## Arabidopsis thaliana Probable carbohydrate esterase At4g34215 (At4g34215)

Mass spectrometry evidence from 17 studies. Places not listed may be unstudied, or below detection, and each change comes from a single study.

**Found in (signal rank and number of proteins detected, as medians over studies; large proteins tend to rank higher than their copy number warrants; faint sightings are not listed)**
- seed	no. 1100 of 7800 (1 study)
- seedling	no. 2100 of 5500 (4 studies, 1600 to 2600)
- leaf	no. 2100 of 3500 (4 studies, 1500 to 2900)
- cultured cells	no. 2600 of 5100 (2 studies, 1700 to 3600)
- leaf epidermis	no. 2500 of 3700 (1 study)
- whole plant	no. 4200 of 7700 (2 studies, 2600 to 5800)

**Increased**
- leaves of 28-day-old Arabidopsis thaliana plants | pNHP2 line vs wild type | 1.6x (n=3)
- seeds of Arabidopsis thaliana accession Cvi-0 vs seeds of Arabidopsis thaliana accession Col-0 | Cvi-0 vs Col-0, imbibed seeds, monosomal fraction | 2x (n=3)
- Arabidopsis thaliana Col-0 plants | carbon starvation vs control with carbon | 1.9x (n=4)
- Arabidopsis thaliana Col-0 plants | nitrogen starvation vs control with nitrogen | 2.2x (n=4)
- Arabidopsis thaliana plants | nitrogen starvation vs control with nitrogen, in atg7 knockout | 1.8x (n=4)
- Arabidopsis thaliana plants | carbon starvation vs control with carbon, in atg8 nine-gene mutant | 1.6x (n=4)
- Arabidopsis thaliana plants | nitrogen starvation vs control with nitrogen, in atg8 nine-gene mutant | 1.8x (n=4)

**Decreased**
- roots of 11-day-old Arabidopsis thaliana seedlings | 10 mM KNO3 vs 1 mM KNO3, in Col-0 wild type | 2.1x (n=4)
- seeds of Arabidopsis thaliana accession Col-0 | imbibed (48 h) vs after-ripened seeds, monosomal fraction | 3.9x (n=3)